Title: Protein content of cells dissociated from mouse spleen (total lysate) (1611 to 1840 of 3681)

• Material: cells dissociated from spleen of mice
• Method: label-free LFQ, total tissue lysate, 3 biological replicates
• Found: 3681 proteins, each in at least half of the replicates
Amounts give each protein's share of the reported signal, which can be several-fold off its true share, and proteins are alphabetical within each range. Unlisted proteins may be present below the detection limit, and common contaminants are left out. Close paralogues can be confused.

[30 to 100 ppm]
gene,accession
Abi1,Q8CBW3
Acot13,Q9CQR4
Acss2,Q9QXG4
Acy1,Q99JW2
Akr1b7,P21300
Aldh1b1,Q9CZS1
Alg2,Q9DBE8
Ap3d1,O54774
Apip,Q9WVQ5
Apool,Q78IK4
Arhgef2,Q60875
Arl6ip1,Q9JKW0
Arpp19,P56212
Atp13a1,Q9EPE9
Bag1,Q60739
Bak1,O08734
Banf1,O54962
Bcas2,Q9D287
Brcc3,P46737
Brk1,Q91VR8
Ca1,P13634
Camk1d,Q8BW96
Cars1,Q9ER72
Ccar1,Q8CH18
Cd3e,P22646
Cd47,Q61735
Cdc5l,Q6A068
Celf1,P28659
Clec2d,Q91V08
Cops3,O88543
Cops8,Q8VBV7
Cpq,Q9WVJ3
Crnkl1,P63154
Csde1,Q91W50
Cst3,P21460
Ctps1,P70698
Cul2,Q9D4H8
Cutc,Q9D8X1
Cyba,Q61462
Cyria,Q8BHZ0
Czib,Q8BHG2
Dap3,Q9ER88
Dbr1,Q923B1
Dgkz,Q80UP3
Dlg1,Q811D0
Dnajb1,Q9QYJ3
Dnajc3,Q91YW3
Dtymk,P97930
Dynll1,P63168
Dynlrb1,P62627
Eef1e1,Q9D1M4
Eps15l1,Q60902
Ergic1,Q9DC16
Erh,P84089
Ero1a,Q8R180
Exosc1,Q9DAA6
Exosc2,Q8VBV3
Exosc3,Q7TQK4
Exosc5,Q9CRA8
Exosc8,Q9D753
Exosc9,Q9JHI7
Fech,P22315
Fen1,P39749
Fgd3,O88842
Fkbp15,Q6P9Q6
Fkbp8,O35465
Gak,Q99KY4
Gatd1,Q8BFQ8
Gclm,O09172
Gimap8,Q75N62
Glrx3,Q9CQM9
Gm2a,Q60648
Gmip,Q6PGG2
Gnpnat1,Q9JK38
Gripap1,Q8VD04
H2-DMa,P28078
H3-3a/H3c2/H3c1/…,P84244
Hagh,Q99KB8
Hck,P08103
Hdhd2,Q3UGR5
Hectd1,Q69ZR2
Hk3,Q3TRM8
Hnrnpll,Q921F4
Hsd11b1,P50172
Hsdl1,Q8BTX9
Htra2,Q9JIY5
Ikbkg,O88522
Inpp1,P49442
Inpp5b,Q8K337
Ipo9,Q91YE6
Irf2bpl,Q8K3X4
Ist1,Q9CX00
Itpr2,Q9Z329
Jak1,P52332
Kif1b,Q60575
Kpna4,O35343
Kyat3,Q71RI9
Lamtor2,Q9JHS3
Lancl1,O89112
Larp1,Q6ZQ58
Larp7,Q05CL8
Lcn2,P11672
Lcp2,Q60787
Limd2,Q8BGB5
Lmnb1,P14733
Lrba,Q9ESE1
Lrrc45,Q8CIM1
Manf,Q9CXI5
Mapk3,Q63844
Mecr,Q9DCS3
Metap2,O08663
Mix23,Q8R3Q6
Mob4,Q6PEB6
Mpeg1,A1L314
Mrpl4,Q9DCU6
Mrps23,Q8VE22
Mrps7,Q80X85
Mta2,Q9R190
Mycbp,Q9EQS3
Myo1c,Q9WTI7
Naa50,Q6PGB6
Napg,Q9CWZ7
Nat2,P50295
Ncf1,Q09014
Necap2,Q9D1J1
Nek9,Q8K1R7
Nploc4,P60670
Nt5c2,Q3V1L4
Nt5dc1,Q8C5P5
Nucb2,P81117
Pacs1,Q8K212
Pacsin2,Q9WVE8
Papola,Q61183
Parp3,Q3ULW8
Pde2a,Q922S4
Pdhx,Q8BKZ9
Pea15,Q62048
Pfdn1,Q9CWM4
Pfdn5,Q9WU28
Pgap1,Q3UUQ7
Picalm,Q7M6Y3
Pld3,O35405
Plin3,Q9DBG5
Pnpt1,Q8K1R3
Polr2c,P97760
Polr2h,Q923G2
Ppie,Q9QZH3
Ppil4,Q9CXG3
Ppp2r5a,Q6PD03
Ppp2r5c,Q60996
Ppp3ca,P63328
Ppp4r3a,Q6P2K6
Prkaa1,Q5EG47
Psph,Q99LS3
Ptpn18,Q61152
Pus7,Q91VU7
Pwp1,Q99LL5
Pygl,Q9ET01
Rab1b,Q9D1G1
Rbm14,Q8C2Q3
Retnlg,Q8K426
Rnaseh2a,Q9CWY8
Rnaset2b/Rnaset2a,C0HKG6
Rpl22l1,Q9D7S7
Rraga/Rragb,Q80X95
Rtf1,A2AQ19
S100a11,P50543
S100a13,P97352
S100a6,P14069
Sars2,Q9JJL8
Scamp2,Q9ERN0
Sdf2l1,Q9ESP1
Sec61b,Q9CQS8
Sema4d,O09126
Setdb1,O88974
Sh3gl1,Q62419
Sipa1,P46062
Sirt2,Q8VDQ8
Slc25a1,Q8JZU2
Slc25a20,Q9Z2Z6
Slc28a2,O88627
Smc1a,Q9CU62
Smu1,Q3UKJ7
Snap23,O09044
Snrnp40,Q6PE01
Snrpb2,Q9CQI7
Snu13,Q9D0T1
Spn,P15702
Srsf2,Q62093
Ssr1,Q9CY50
Ssrp1,Q08943
Strbp,Q91WM1
Stxbp2,Q64324
Supv3l1,Q80YD1
Syne1,Q6ZWR6
Taok3,Q8BYC6
Tbcd,Q8BYA0
Tbl1xr1,Q8BHJ5
Tecpr1,Q80VP0
Tfam,P40630
Them6,Q80ZW2
Thumpd3,P97770
Tmed5,Q9CXE7
Tmem109,Q3UBX0
Tmem43,Q9DBS1
Tnpo3,Q6P2B1
Tradd,Q3U0V2
Trappc3,O55013
Tspo,P50637
Ttr,P07309
Txndc12,Q9CQU0
Uba3,Q8C878
Ube2h,P62257
Ufc1,Q9CR09
Ufd1,P70362
Ufl1,Q8CCJ3
Unc13d,B2RUP2
Usp24,B1AY13
Vamp3,P63024
Vcpip1,Q8CDG3
Vps25,Q9CQ80
Vps36,Q91XD6
Vta1,Q9CR26
Wasf2,Q8BH43
Wdr5,P61965
Wdr77,Q99J09
Wdr82,Q8BFQ4
Wnk1,P83741
Yy1,Q00899
Zc3h18,Q0P678